6-phosphogluconolactonase (CHLRE_01g034400v5) in Chlamydomonas reinhardtii

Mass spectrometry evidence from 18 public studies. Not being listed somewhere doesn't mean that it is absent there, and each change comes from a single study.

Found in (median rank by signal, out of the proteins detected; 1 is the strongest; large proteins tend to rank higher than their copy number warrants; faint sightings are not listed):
- cultured cells  rank 300 of 2300 (15 studies, middle half 250 to 380)

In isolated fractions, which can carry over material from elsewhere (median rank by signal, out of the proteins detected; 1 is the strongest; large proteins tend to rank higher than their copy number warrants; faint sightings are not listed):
- cultured cells, thylakoids  rank 530 of 2200 (1 study)

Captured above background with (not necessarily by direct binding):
- anti-HA pull-downs from Chlamydomonas reinhardtii cells | HA-tagged uS3 pull-down (chloramphenicol) vs wild-type untagged control pull-down | 8.3x (n=3)
- anti-HA pull-downs of plastid ribosomes (uL5c-HA) from Chlamydomonas reinhardtii CC-1690 cells vs anti-HA pull-downs from Chlamydomonas reinhardtii CC-1690 cells without HA-tagged protein | uL5c-HA pull-down vs untagged control, both after 15 min at 40 °C | 4.2x (n=3)